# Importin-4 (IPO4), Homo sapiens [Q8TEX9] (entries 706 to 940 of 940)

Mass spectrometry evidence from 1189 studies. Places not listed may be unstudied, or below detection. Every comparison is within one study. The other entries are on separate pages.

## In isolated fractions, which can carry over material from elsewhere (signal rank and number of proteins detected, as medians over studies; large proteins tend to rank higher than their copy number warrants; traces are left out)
  PC-3 cells, membranes	no. 990 of 4600 (1 study)
  A549 cells, late endosomes (Homo sapiens with Influenza A virus)	no. 1300 of 7200 (1 study)
  HEK293T cells, REEP5-positive ER membrane vesicles	no. 980 of 3700 (1 study)
  iPSC-derived cardiac fibroblast matrix, decellularized extracellular matrix	no. 1300 of 5700 (1 study)
  LAPC-4 cells, extracellular vesicles	no. 1300 of 5600 (1 study)
  BLaER1 cells, chromatin	no. 1200 of 4800 (1 study)
  SU-DHL-5 cells, chromatin	no. 990 of 3400 (1 study)
  cerebral cortex, microvessels	no. 1400 of 6100 (1 study)
  neuroblastoma xenograft, plasma membrane	no. 1300 of 4500 (1 study)
  A549 cells, early endosomes (Homo sapiens with Influenza A virus)	no. 1700 of 7400 (1 study)
  engineered vascular tissue, ECM-enriched extract (guanidine)	no. 1700 of 7800 (1 study)
  HEK293T cells, microsomes	no. 1600 of 6400 (1 study)
  foreskin fibroblasts, cytoplasm	no. 1600 of 5900 (1 study)
  metastatic melanoma tissue, extracellular vesicles	no. 1700 of 6000 (1 study)
  fibroblasts, organelles (Homo sapiens with Murine respirovirus)	no. 1900 of 6700 (1 study)

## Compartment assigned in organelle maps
  cytosol	U2OS cells, Flp-In 293 cells, HEK293 cells, SGBS adipocytes, THP-1 cells, iNeurons, iPSC-CMs, CFBE41o- cells, A549 cells

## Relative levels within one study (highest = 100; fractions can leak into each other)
  LCC2 cells 100, MCF7 cells 74, SK-BR-3 cells 70, HCC1937 cells 67, down to HCC1569 cells 43
  CAL-51 cells 100, MCF7 cells 81, HCC1143 cells 55, HCC38 cells 54, down to SUM149PT cells 38
  induced pluripotent stem cells 100, neural progenitor cells 31, cortical neurons 7
  liver sinusoidal endothelial cells 100, hepatic stellate cells 48, hepatocytes 13, Kupffer cells 3
  ACHN cells 100, Caki-1 cells 90, A-498 cells 71, Caki-2 cells 57, down to ECRF24 cells 42
  BV-173 cells cell surface 100, EBV B lymphoblastoid cells cell surface 96, BEL-1 cells cell surface 84, KOPN-8 cells cell surface 58, down to TOM-1 cells cell surface 19
  MM6 cells 100, HL-60 cells 89, THP-1 cells 83, SD-1 cells 81, down to ML-2 cells 41
  SH-4 cells 100, A375 cells 95, SK-MEL-1 cells 91, RPMI-7951 cells 66, down to G-361 cells 50
  COR-L24 cells 100, TT cells 61, KYSE-270 cells 42, SU.86.86 cells 41
  PNT2 cells membranes 100, SK-BR-3 cells membranes 37, Caco-2 cells membranes 21
  HepG2 cells 100, Huh7 cells 64, HuH-1 cells 64, HLF cells 61, down to SNU-387 cells 18
  NCI-H1975 cells 100, NCI-H2030 cells 92, MCF7 cells 84, SK-MEL-147 cells 79, down to LPS141 cells 42
  SW1990 cells 100, MIA PaCa-2 cells 93, HPAC cells 80, PANC-1 cells 69, down to Panc 10.05 cells 46
  MCF7 cells 100, RKO cells 88, HepG2 cells 73, HEK293 cells 44, down to GAMG cells 14
  HepG2 cells 100, HuH-1 cells 64, Huh7 cells 64, HLF cells 61, down to SNU-387 cells 18
  NIH:OVCAR-3 cells 100, KURAMOCHI cells 57, JHOC-5 cells 55, A2780 cells 45, down to IGROV1 cells 27
  fractions of neural stem cells: cytosol 100, whole 89, nucleus 40
  fractions of HEK293T cells: whole 100, microsomes 57, SEC61b-positive ER membrane vesicles 44

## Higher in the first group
  human A1847 ovarian cancer cells; thalidomide-degrader-resistant vs parental: 1.6-fold (n=4)
  primary human brain astrocytes cultured from healthy cortical tissue; SARS-CoV-2 infection vs mock: 1.3-fold (n=3)
  primary B cells isolated from human peripheral blood and cultured; EBV infection (2 days) vs uninfected: 2.7-fold (n=3)
  primary B cells isolated from human peripheral blood and cultured; EBV infection (4 days) vs uninfected: 3.2-fold (n=3)
  primary B cells isolated from human peripheral blood and cultured; EBV infection (7 days) vs uninfected: 2.6-fold (n=3)
  primary B cells isolated from human peripheral blood and cultured; EBV infection (14 days) vs uninfected: 2.4-fold (n=3)
  primary B cells isolated from human peripheral blood and cultured; EBV infection (28 days) vs uninfected: 2.3-fold (n=3)
  purified blood neutrophil granulocytes from humans; chronic granulomatous disease vs healthy: 2.1-fold (n=5)
  surgically resected breast tissue from patients with triple-negative breast cancer; triple-negative breast tumor vs matched adjacent non-tumor tissue: 2.6-fold (n=9)
  human Caco-2 cells; TNFa-mix vs untreated: 1.8-fold (n=6)
  human Calu-3 cells; SARS-CoV-2 infection (24 h) vs mock: 1.7-fold (n=3)
  primary chronic lymphocytic leukemia B cells from peripheral blood of patients, cultured ex vivo; 48 h after BCR stimulation vs before stimulation: 2.8-fold (n=6)
  primary chronic lymphocytic leukemia B cells from peripheral blood of patients, cultured ex vivo; 96 h after BCR stimulation vs before stimulation: 3.7-fold (n=6)
  formalin-fixed paraffin-embedded tissue from colorectal cancer patients; primary colorectal cancer tumour vs normal colon tissue: 2.6-fold (n=16)
  colon tissue from colorectal cancer patients; colorectal cancer tumor vs adjacent normal tissue: 2.9-fold (n=45)
  colorectal adenocarcinoma tissue of colorectal cancer patients vs colonic mucosa of colorectal cancer patients; colorectal adenocarcinoma vs matched benign colonic mucosa: 3.2-fold (n=15)
  FACS-sorted erythroid cells from in vitro differentiation of human CD34+ hematopoietic stem and progenitor cells; polychromatophilic stage vs late basophilic stage: 1.6-fold (n=4)
  crude chromatin fraction of human HEK293 cells; heat shock vs control: 5.2-fold (n=3)
  crude chromatin fraction of human HEK293 cells; heat shock followed by recovery vs control: 3.9-fold (n=3)
  urea-soluble insoluble fraction of human HEK293 cells transfected with huntingtin exon 1 constructs; Httex1 72Q vs Httex1 16Q: 2.8-fold (n=3)
  human HEK293T cells; MG132 vs DMSO in cysteine-free medium: 1.6-fold (n=4)
  lysosomes purified from human HEK293T cells; LYSET knockout vs wild type: 1.9-fold (n=3)
  immature hepatocytes (day 16 of differentiation) derived from human embryonic stem cells; HNF4A DNA-binding domain deletion vs wild type, at day 16: 1.8-fold (n=4)
  human induced pluripotent stem cells 201B7 vs human dermal fibroblasts HDF1388 in culture; iPSC 201B7 vs parental dermal fibroblasts: 2.6-fold (n=3)
  laser-microdissected inner epidermis (excluding stratum corneum) of human skin biopsies; lesional vs non-lesional skin of psoriasis patients: 1.5-fold (n=8)
  laser-microdissected inner epidermis (excluding stratum corneum) of human skin biopsies; lesional psoriasis skin vs healthy control skin: 1.7-fold (n=8)
  human pluripotent stem cell-derived 2D cardiomyocytes; MYC-CCNT1 modRNA vs mock transfection, 48 h: 2.6-fold
  human K029A melanoma cells; chronic BRAF-inhibitor resistant vs parental, both DMSO-treated: 1.6-fold (n=3)
  human K562 chronic myeloid leukemia cells and their imatinib-resistant derivative ImR; imatinib-resistant ImR vs parental K562, both drug-free: 1.6-fold (n=4)
  iPSC-derived kidney organoids at day 25 of differentiation; hypoxia (1% O2, 48 h) then 5-day normoxic recovery vs normoxia at day 25: 1.9-fold (n=4)
  liver tissue from patients with hepatocellular carcinoma; hepatocellular carcinoma tumor vs adjacent non-tumor tissue: 2.3-fold (n=124)
  lung tissue of non-small cell lung cancer patients; lung tumor vs normal tumor-adjacent tissue: 1.8-fold (n=25)
  membrane proteins from human lung adenocarcinoma cell lines; CL1-5 cell line vs CL1-0 cell line: 1.5-fold (n=3)
  IL-2 expanded human MAIT cells isolated from blood and cultured; stimulation (anti-CD3/CD28, IL-12, IL-18, 18 h) vs IL-2 only: 1.7-fold (n=4)
  human MDA-MB-231 breast cancer cells; actinomycin D (18 h) vs untreated: 1.5-fold (n=5)
  human MDA-MB-435 cells; CPYPP (10 µM, 24 h) vs untreated: 2.5-fold (n=2)
  primary human myotubes differentiated in culture from skeletal muscle myoblasts in serum-free medium; IGF1 supplementation vs none, day 3 of differentiation: 2.7-fold (n=4)
  primary human myotubes differentiated in culture from skeletal muscle myoblasts in serum-free medium; IGF1 supplementation vs none, day 5 of differentiation: 1.9-fold (n=4)
  primary human myotubes differentiated in culture from skeletal muscle myoblasts in serum-free medium; day 10 vs day 1 of differentiation, with IGF1: 2-fold (n=4)
  formalin-fixed paraffin-embedded pancreas tissue from people; acinar cell carcinoma vs normal: 1.7-fold (n=9)
  pancreatic cells differentiated in vitro from human embryonic stem cell line HUES8; day 59 duct-like organoids vs day 13 pancreatic progenitors: 1.5-fold (n=3)
  human induced pluripotent stem cell-derived retinal pigment epithelium monolayers; 48 h after enzymatic dissociation vs undissociated monolayer: 1.5-fold (n=3)
  in vitro differentiated human SGBS adipocytes; 10 µM TCBPA vs DMSO (8 days): 1.6-fold (n=4)
  full-thickness skin biopsies from leg wounds of healthy older adults; 2 days after wounding vs 1 day after wounding: 1.5-fold (n=14)
  full-thickness skin biopsies from leg wounds of healthy older adults; 7 days after wounding vs 1 day after wounding: 1.3-fold (n=14)
  chromatin fraction of human U2OS ARH3 knockout cells; olaparib vs DMSO, both ARH3 knockout with 90 min H2O2: 2.9-fold (n=4)
  urothelial bladder cancer tissue from patients; stage T2-T3 grade 3 vs stage Ta grade 1 tumours: 4.6-fold (n=6)
  human WERI-RB1 retinoblastoma cells; etoposide-resistant WERI-ETOR vs parental WERI-RB1: 2-fold (n=5)

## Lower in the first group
  human 22Rv1 prostate cancer cells; long-term zinc treatment vs untreated: 4.1-fold (n=3)
  human A375 melanoma cells; auranofin vs untreated control: 1.7-fold (n=3)
  human bone marrow-derived mesenchymal stromal cells expanded in culture; adipogenic differentiation (14 days) vs undifferentiated: 4.9-fold (n=5)
  human CD4+ T cells isolated from peripheral blood; anti-CD3/CD28 activation (12 h) vs unstimulated: 5.2-fold (n=3)
  human cerebral organoids derived from stem cells; day 70 vs day 0 of differentiation: 1.6-fold (n=4)
  human cerebral organoids derived from stem cells; day 120 vs day 0 of differentiation: 1.7-fold (n=4)
  cortical neurons differentiated from human induced pluripotent stem cells vs neural progenitor cells differentiated from human induced pluripotent stem cells; neurons vs neural progenitor cells: 2.9-fold (n=6)
  10-week cortical organoids differentiated from human induced pluripotent stem cells vs human induced pluripotent stem cells (UCLiOO017-A-1 line); cortical organoids (IDMA medium) vs undifferentiated iPSCs: 19-fold (n=3)
  10-week cortical organoids differentiated from human induced pluripotent stem cells vs human induced pluripotent stem cells (UCLiOO017-A-1 line); cortical organoids (BrainPhys medium) vs undifferentiated iPSCs: 22-fold (n=3)
  cultured human cells; covalent PIN1 inhibitor CL41 vs DMSO: 1.4-fold (n=2)
  cultured human cells; STM METTL3 inhibitor vs DMSO: 1.4-fold (n=4)
  normal human dermal fibroblasts cultured in vitro; conversion into adipocyte-like cells vs non-converted fibroblasts: 3.1-fold (n=6)
  human neural stem cells differentiated in culture for 14 days vs human neural stem cells in culture; 14 days of differentiation (PBS) vs undifferentiated: 2.1-fold (n=3)
  esophageal biopsies from humans; Barrett's esophagus vs normal esophagus: 2.1-fold (n=5)
  microdissected parenchymal regions of pancreas from pancreatic ductal adenocarcinoma patients; neoplastic parenchyma vs histologically healthy acinar parenchyma: 2.6-fold (n=9)
  patient-derived GNS166 glioma stem cells cultured as adherent neural stem cell cultures; 5 µM FRB44 vs untreated: 1.8-fold (n=4)
  patient-derived GNS166 glioma stem cells cultured as adherent neural stem cell cultures; 5 µM FRB56 vs untreated: 1.7-fold (n=4)
  human HEK293 cells; MRPS27 knockout vs wild type: 2.3-fold (n=4)
  human HEK293 cells; MRPS31 knockout vs wild type: 1.8-fold (n=4)
  human HEK293T cells; OX40L overexpression vs wild type: 1.6-fold (n=4)
  human HEK293T cells; chronic heat stress 39 °C for 1 day vs 37 °C, wild type: 1.8-fold (n=3)
  human HEK293T cells; chronic heat stress 39 °C for 4 days vs 37 °C, wild type: 2.3-fold (n=3)
  human HEK293T cells; chronic heat stress 39 °C for 4 days vs 37 °C, Hsp90α knockout: 2.1-fold (n=3)
  human HEK293T cells; chronic heat stress 39 °C for 4 days vs 37 °C, Hsp90β knockout: 2.3-fold (n=3)
  human induced pluripotent stem cells undergoing hepatogenic differentiation; day 12 of hepatogenic differentiation vs day 0 undifferentiated: 5.5-fold (n=4)
  human induced pluripotent stem cells undergoing hepatogenic differentiation; day 12 of HC3X differentiation vs day 0 undifferentiated: 7.4-fold (n=4)
  human HL-60 clone 15 cells; sodium butyrate (0.5 mM, 5 days) vs undifferentiated: 1.9-fold (n=4)
  human HL-60 clone 15 cells; sodium butyrate plus IL-5 (5 days) vs undifferentiated: 1.9-fold (n=4)
  human HT-1080 cells; PSTK knockout vs wild type, both treated with BSO: 2-fold (n=5)
  human HT-1080 cells; BSO vs untreated, in PSTK knockout cells: 1.8-fold (n=5)
  human HT29 colorectal cancer cells; PHD2 and GSTP1 double knockout vs control: 1.7-fold (n=3)
  human imBMEP-A immortalized bone marrow erythroid progenitor cells; day 7 vs day 0 of differentiation: 4.7-fold (n=8)
  induced hepatocytes differentiated from human iPSCs in culture vs human induced pluripotent stem cells; induced hepatocytes vs iPSCs, both control: 2.7-fold (n=5)
  human hiPSC-derived Ngn2-induced neurons vs human hiPSCs; Ngn2-induced neurons (18 days) vs hiPSCs: 2-fold (n=2)
  H9 human embryonic stem cells differentiating into induced neurons by NGN2 induction; day 1 vs day 0 of neuronal differentiation: 1.4-fold (n=2)
  H9 human embryonic stem cells differentiating into induced neurons by NGN2 induction; day 2 vs day 0 of neuronal differentiation: 1.8-fold (n=2)
  H9 human embryonic stem cells differentiating into induced neurons by NGN2 induction; day 4 vs day 0 of neuronal differentiation: 2.1-fold (n=2)
  H9 human embryonic stem cells differentiating into induced neurons by NGN2 induction; day 6 vs day 0 of neuronal differentiation: 2.5-fold (n=2); this study has 3 more such comparisons
  human iPSC-derived NGN2-induced glial-free excitatory neurons (igNeurons) differentiated from iPSCs; 9 days of differentiation vs undifferentiated iPSCs: 6-fold (n=3)
  human iPSC-derived NGN2-induced glial-free excitatory neurons (igNeurons) differentiated from iPSCs; day 40 neurons vs undifferentiated iPSCs: 16-fold (n=3)
  human iPSC-derived cells carrying doxycycline-inducible NGN2, cultured feeder-free; day 7 of neuronal induction vs undifferentiated iPSCs: 2.4-fold (n=3)
  human iPSC-derived cells carrying doxycycline-inducible NGN2, cultured feeder-free; day 14 of neuronal induction vs undifferentiated iPSCs: 2.1-fold (n=3)
  human iPSC-derived endothelial cells vs human induced pluripotent stem cells; iPSC-derived endothelial cells (day 21) vs undifferentiated iPSCs: 2.3-fold (n=3)
  human induced pluripotent stem cells differentiated into keratinocytes in culture; day 17 of differentiation vs day 0: 2.7-fold (n=5)
  human KOLF2.1J iPSCs differentiated into neurons in culture; day 3 of neuronal differentiation vs undifferentiated iPSCs: 2.5-fold (n=5)
  human KOLF2.1J iPSCs differentiated into neurons in culture; day 7 of neuronal differentiation vs undifferentiated iPSCs: 6.1-fold (n=5)
  human KOLF2.1J iPSCs differentiated into neurons in culture; day 10 of neuronal differentiation vs undifferentiated iPSCs: 5.7-fold (n=5)
  human KOLF2.1J iPSCs differentiated into neurons in culture; day 14 of neuronal differentiation vs undifferentiated iPSCs: 6.6-fold (n=5); this study has 2 more such comparisons
  human NGN3-inducible iPSC-derived neurons (NGN3m line) differentiated in culture; day 3 vs day 0 of doxycycline-induced NGN3 differentiation: 1.6-fold (n=3)
  human NGN3-inducible iPSC-derived neurons (NGN3m line) differentiated in culture; day 5 vs day 0 of doxycycline-induced NGN3 differentiation: 1.8-fold (n=3)
  human Ff-I01 iPSCs differentiated into hepatocyte-like cells in 2D culture; day 4 of differentiation vs day 0 iPSCs: 1.8-fold (n=2)
  human Ff-I01 iPSCs differentiated into hepatocyte-like cells in 2D culture; day 7 of differentiation vs day 0 iPSCs: 3.5-fold (n=3)
  human Ff-I01 iPSCs differentiated into hepatocyte-like cells in 2D culture; day 9 of differentiation vs day 0 iPSCs: 4.1-fold (n=3)
  human Ff-I01 iPSCs differentiated into hepatocyte-like cells in 2D culture; day 11 of differentiation vs day 0 iPSCs: 4.9-fold (n=3); this study has 3 more such comparisons
  human K562 cells with SNORD127 gene inactivated; PMA vs untreated, in SNORD127-inactivated cells: 1.9-fold (n=3)
  human K562 cells with SNORD98 gene inactivated; PMA vs untreated, in SNORD98-inactivated cells: 1.8-fold (n=4)
  human K562 cells with SNORD91A gene inactivated; PMA vs untreated, in SNORD91A-inactivated cells: 2-fold (n=4)
  liver biopsies from adults; NASH vs healthy liver: 8.5-fold (n=4)
  human LUHMES cells differentiated towards neurons in culture; day 15 of differentiation vs day 0, wild type: 4.2-fold (n=3)
  human MCF-7 breast cancer cells FACS-sorted from 3D spheroids; co-culture with neural progenitor cells vs spheroids alone: 1.3-fold (n=4)
  human MCF7 breast cancer cells; long-term estrogen deprivation vs parental regular medium: 1.6-fold (n=3)
  human MDA-MB-231 breast cancer cells; palbociclib (7 days) vs DMSO, in serum-containing medium: 1.5-fold (n=2)
  human MDA-MB-231 triple-negative breast cancer cells; radioresistant vs parental (radiosensitive): 1.9-fold (n=3)
  extracellular vesicles secreted by human MOLM-14 acute myeloid leukemia cells; 100 nM crenolanib vs DMSO control: 1.4-fold (n=3)
  extracellular vesicles secreted by human MOLM-14 acute myeloid leukemia cells; 10 nM crenolanib plus 50 nM HPI-1 vs DMSO control: 1.3-fold (n=3)
  neural progenitor cells differentiated from human induced pluripotent stem cells vs human induced pluripotent stem cells; neural progenitor cells vs pluripotent stem cells: 3.1-fold (n=6)
  3D neural stem cell spheroids derived from human SBAD2 iPSCs by neural induction vs human SBAD2 induced pluripotent stem cells; day 21 neural stem cells vs day 0 iPSCs: 1.6-fold (n=5)
  human PaTu-8902 pancreatic cancer cells; 5 uM brequinar (24 h) vs DMSO: 1.4-fold (n=3)
  human PaTu-8902 pancreatic cancer cells; 500 nM brequinar (7 days) vs DMSO: 1.8-fold (n=3)
  human PaTu-8902 pancreatic cancer cells; 5 uM brequinar (7 days) vs DMSO: 2-fold (n=3)
  human PC-3 prostate cancer cells; long-term zinc treatment vs untreated: 2.1-fold (n=3)
  human ReNcell neural stem cells differentiated into neurons; day 3 vs day 0 of neuronal induction, 2D culture: 1.6-fold (n=2)
  human ReNcell neural stem cells differentiated into neurons; day 8 vs day 0 of neuronal induction, 2D culture: 2.3-fold (n=2)
  human ReNcell neural stem cells differentiated into neurons; day 18 vs day 0 of neuronal induction, 2D culture: 2.3-fold (n=2)
  human ReNcell neural stem cells differentiated into neurons; day 3 vs day 0 of neuronal induction, 3D culture: 1.6-fold (n=2); this study has 2 more such comparisons
  human RPE1 cells arrested in G1 with palbociclib; palbociclib 6 days vs 2 days: 1.3-fold (n=3)
  human RPTEC/TERT1 renal proximal tubular epithelial cells; FLCN knockout vs FLCN wild-type: 1.8-fold (n=3)
  human SEM B-cell acute lymphoblastic leukemia cells carrying an auxin-inducible degron on CTCF; CTCF degradation by IAA (48 h) vs untreated: 1.3-fold (n=3)
  human SH-SY5Y neuroblastoma cells; retinoic acid (7 days) vs vehicle: 1.6-fold (n=3)
  human SH-SY5Y neuroblastoma cells; differentiated vs undifferentiated, wild type: 1.6-fold (n=3)
  human SH-SY5Y neuroblastoma cells; retinoic acid in 10% FBS for 6 days vs undifferentiated: 2.2-fold (n=3)
  human SH-SY5Y neuroblastoma cells; retinoic acid then retinoic acid plus TPA in 10% FBS for 6 days vs undifferentiated: 2.2-fold (n=3)
  human SH-SY5Y neuroblastoma cells; retinoic acid in 3% FBS for 6 days vs undifferentiated: 2.1-fold (n=3)
  human SH-SY5Y neuroblastoma cells; retinoic acid then retinoic acid plus TPA in 3% FBS for 6 days vs undifferentiated: 1.8-fold (n=3)
  human SKOV3-IP1 ovarian cancer cells; 500 nM decitabine vs untreated: 1.9-fold (n=3)
  patient-derived SU-DIPGXIII diffuse midline glioma cells; FB23-2 (8 µM, 24 h) vs DMSO: 2.3-fold (n=3)
  human SW620 colorectal cancer cells; oxaliplatin vs untreated, both with scramble siRNA: 2.1-fold (n=3)
  human SW620 colorectal cancer cells; oxaliplatin vs untreated, both with OGT knockdown: 2.1-fold (n=3)
  PMA-differentiated human THP-1 macrophages vs human THP-1 cells; PMA-differentiated M0 macrophages vs undifferentiated THP-1 monocytes: 1.5-fold (n=3)
  human U251 glioblastoma cells under continuous temozolomide treatment; temozolomide for 6 days vs untreated: 2.9-fold (n=5)
  human U251 glioblastoma cells under continuous temozolomide treatment; temozolomide for 10 days vs untreated: 1.6-fold (n=5)
  tissue-engineered human veins; reconditioning with whole blood vs decellularized: 1.4-fold (n=15)

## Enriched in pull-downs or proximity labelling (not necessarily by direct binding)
  anti-FLAG pull-downs from human 293GP cells; FLAG-RSK3 pull-down vs empty FLAG vector pull-down: quantified only in FLAG-RSK3 (n=3)
  synthetic peptide pull-downs from human A375 melanoma cell lysate; RUNX1 Ser276 peptide pull-down vs beads only: quantified only in Ser276 peptide (n=3)
  anti-FLAG pull-downs from human cells expressing FLAG-tagged constructs; RP11-433J24.5 microprotein pull-down vs FLAG control: 3.9-fold (n=3)
  streptavidin pull-downs of biotinylated proteins from human cells expressing APEX constructs; APEX-KCNK3 pull-down vs YFP or empty-vector control: quantified only in APEX-KCNK3 (n=3)
  anti-GFP pull-downs from human HCT116 cells; RPS3A-GFP pull-down vs untagged control: 9.9-fold (n=3)
  Sec61b pull-downs from human HEK293 cells; wild-type Sec61b pull-down vs control pull-down: quantified only in Sec61b WT (n=2)
  Sec61b pull-downs from human HEK293 cells; wild-type Sec61b pull-down with ER stress-inducing drug vs control pull-down: quantified only in Sec61b WT + drug (n=2)
  anti-GFP pull-downs from whole cell lysates of human HEK293 cells; STIM1-GFP pull-down vs GFP alone: 5.3-fold (n=3)
  APEX2 proximity-labelling streptavidin pull-downs from human HEK293 Flp-In T-REx cells; APEX2-ULK1 vs APEX2 alone, both with non-targeting siRNA: 3.4-fold (n=3)
  GFP-Trap pull-downs from nuclear-enriched extracts of human HEK293 Flp-In T-REx cells; eGFP-FAN1 pull-down vs parental cells without GFP-FAN1: 3.8-fold (n=4)
  anti-HA pull-downs from human HEK293T cells transiently transfected with plasmid; HA-ACKR3 pull-down vs empty plasmid mock pull-down: 25-fold (n=3)
  immunoprecipitates from RIPK2-knockout human HEK293T cells transfected with RIPK2 constructs; anti-FLAG pull-down of 3xFLAG-RIPK2 vs IgG control pull-down: quantified only in RIPK2-FLAG (n=4)
  Strep pull-downs from human HEK293T cells; Strep-Nsp8 (with Nsp7) pull-down vs mock-transfected control pull-down: quantified only in Strep-Nsp8 with Nsp7 (n=3)
  human 293T cells expressing APEX2 alone or APEX2-tagged ER exit site components; APEX2-SEC13 vs APEX2 alone, in parental cells: quantified only in PAR SEC13 (n=4)
  human 293T cells expressing APEX2 alone or APEX2-tagged ER exit site components; APEX2-SEC24A vs APEX2 alone, in parental cells: quantified only in PAR SEC24A (n=4)
  GFP-Trap pull-downs from human HEK293T cells transiently expressing split-Venus constructs; ARL6IP1 homodimer (V1-ARL6IP1/V2-ARL6IP1) pull-down vs Venus control: 2.1-fold (n=3)
  GFP-Trap pull-downs from human HEK293T cells transiently expressing split-Venus constructs; ARL6IP1-FAM134B heterodimer (V1-ARL6IP1/V2-FAM134B) pull-down vs Venus control: 2-fold (n=3)
  anti-GFP BiCAP pull-downs from human HEK293T cells co-expressing V1 and V2 constructs; FAM134B BiCAP pull-down vs control vector pull-down, both with Torin 1: 2.5-fold (n=3)
  streptavidin pull-downs of APEX2-labelled proteins from doxycycline-induced human HEK293T cells expressing APEX2 fusion constructs; wild-type TTP-APEX2 pull-down vs GFP-APEX2 control: 2.2-fold (n=3)
  anti-HA pull-downs from human HEK293T AIFM1 knockout cells; AIFM1-HA pull-down vs mock: quantified only in AIFM1-HA (n=4)
  anti-HA pull-downs from human HepG2-NTCP cells transfected with empty vector or HA-tagged hepatitis B virus core protein; HBc-HA pull-down vs empty vector control pull-down: 30-fold (n=3)
  RIME pull-downs from human MCF-7 cells; TRIM24 pull-down vs IgG: quantified only in MCF-7 TRIM24 (n=4)
  anti-FLAG pull-downs from human MDA-MB-231 cells; Flag-UBL3 pull-down vs Flag empty vector: 77-fold (n=3)
  anti-FLAG pull-downs from human MDA-MB-231 cells; Flag-UBL3 pull-down vs Flag-UBL3 C113/114A mutant pull-down: 74-fold (n=3)
  anti-V5 pull-downs from human OVCAR5 ovarian cancer cells; V5-CT45 pull-down vs V5 alone: quantified only in OVCAR5 V5-CT45 (n=3)
  streptavidin pull-downs from patient-derived glioblastoma culture U3017MG; surface-biotinylated capture vs control capture, hypoxia: quantified only in Surface hypoxia (n=3)
  streptavidin pull-downs from patient-derived glioblastoma culture U3017MG; endocytosed biotinylated capture vs control capture, hypoxia: quantified only in Endocytosed hypoxia (n=3)
  streptavidin pull-downs from human SH-SY5Y cells stably expressing myc-APEX2-CCNF; APEX2-CCNF biotinylation with biotin-phenol vs without biotin-phenol: 4.3-fold (n=3)
  anti-HA pull-downs from human SH-SY5Y cells stably expressing HA-FLAG-tagged proteins; HA-FLAG-CCNF pull-down vs HA-FLAG-TBC1D7 pull-down: 6-fold (n=3)
  anti-Flag pull-downs from human SW620 colorectal cancer cells; SLAP-Flag pull-down vs control pull-down: 4.8-fold (n=3)
  BioID proximity-labelled proteins from human T-REx HEK293 cells; NS2A BioID vs negative control: 14-fold (n=3)
  BioID proximity-labelled proteins from human T-REx HEK293 cells; NS2B BioID vs negative control: 7.7-fold (n=4)
  BioID proximity-labelled proteins from human T-REx HEK293 cells; NS4A BioID vs negative control: 9.4-fold (n=4)
  streptavidin pull-downs of biotinylated proteins from human U87-MG cells expressing doxycycline-induced MX2 constructs with TurboID; MX2-TurboID fusion vs TurboID released from MX2 (T2A control), no interferon: 17-fold (n=4)
  streptavidin pull-downs of biotinylated proteins from human U87-MG cells expressing doxycycline-induced MX2 constructs with TurboID; MX2-TurboID fusion vs TurboID released from MX2 (T2A control), both infected with HSV-1: 15-fold (n=4)

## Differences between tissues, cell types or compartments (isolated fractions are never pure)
  Homo sapiens CD4+ T cells; nucleus vs cytosol, resting cells: 4.4-fold lower (n=3)
  Homo sapiens CD4+ T cells; membrane/organelle fraction vs cytosol, resting cells: 3.8-fold lower (n=3)
  conditioned medium of human DiFi colorectal cancer cells; supermeres vs extracellular vesicle pellet, 2D culture: 2.6-fold lower (n=3)
  conditioned medium of human DiFi colorectal cancer cells; supermeres vs extracellular vesicle pellet, 3D culture: 5.2-fold lower (n=3)
  Homo sapiens; fibroblasts vs embryonic stem cells: 1.9-fold lower (n=3)
  Homo sapiens; fibroblasts vs iPSCs: 1.4-fold lower (n=3)
  Homo sapiens foreskin fibroblasts; nuclear vs cytoplasmic fraction, mock-infected: 5.4-fold lower (n=3)
  Homo sapiens; HCT116 vs HCT15 cells, both with BSA vehicle: 1.6-fold lower (n=6)
  Homo sapiens HEK293F cells; nuclear fraction vs cytoplasmic fraction: 3.8-fold lower (n=4)
  human HEK293T cells expressing cleavable epitope-tagged REEP5; microsomes vs cell lysate: 1.4-fold lower (n=3)
  human HEK293T cells expressing cleavable epitope-tagged SEC61b; microsomes vs cell lysate: 2-fold lower (n=3)
  Homo sapiens; HepG2 cells vs PH5CH hepatocytes: 3.3-fold higher (n=3)
  Homo sapiens; HLE cells vs PH5CH hepatocytes: 1.9-fold higher (n=3)
  Homo sapiens; HT-29 cells vs iPSCs: 1.4-fold lower (n=3)
  Homo sapiens; HUVECs vs iPSCs: 1.7-fold lower (n=3)
  Homo sapiens; KURAMOCHI vs NIHOVCAR3 cells: 1.8-fold lower (n=6)
  Homo sapiens; KURAMOCHI vs CAOV3 cells: 1.7-fold higher (n=6)
  Homo sapiens; liver sinusoidal endothelial cells vs hepatocytes: 6.2-fold higher (n=3)
  Homo sapiens; MCF-7 vs HEK293 cells: 1.5-fold higher (n=3)
  human neural stem cells; nucleus vs whole cell input: 2-fold lower (n=4)
  human neural stem cells; nucleus vs cytosol: 2.5-fold lower (n=4)
  human SW480 colorectal cancer cells; small extracellular vesicles vs cell lysate: quantified only in SW480 lysate (n=3)
  human SW480 colorectal cancer cells; small membrane-bound remnants vs cell lysate: 1.7-fold lower (n=3)
  human SW620 colorectal cancer cells; small extracellular vesicles vs cell lysate: 2.2-fold lower (n=3)
  human SW620 colorectal cancer cells; large extracellular vesicles vs cell lysate: 2.6-fold lower (n=3)

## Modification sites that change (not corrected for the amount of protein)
  S1081 phosphorylation (Q8TEX9): human BT-474 cells; 10% serum (10 min) vs untreated: 23-fold higher (n=4)